# OsJ_12315, 1-phosphatidylinositol 4-kinase, Oryza sativa [B9FB57]

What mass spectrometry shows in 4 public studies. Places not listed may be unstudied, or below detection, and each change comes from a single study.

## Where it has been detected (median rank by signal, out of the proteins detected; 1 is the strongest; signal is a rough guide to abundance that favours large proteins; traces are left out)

  cultured cells — no. 1300 of 1900 (1 study)
  seed — no. 3200 of 6000 (1 study)
  leaf — no. 4000 of 7700 (2 studies, 3000 to 5100)

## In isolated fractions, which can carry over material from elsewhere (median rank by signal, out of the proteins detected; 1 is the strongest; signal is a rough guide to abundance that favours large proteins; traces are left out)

  leaf sheath, plasma membrane — no. 33 of 1900 (1 study)
  leaf, plasma membrane — no. 51 of 2000 (1 study)
  etiolated seedling, plasma membrane — no. 81 of 1500 (1 study)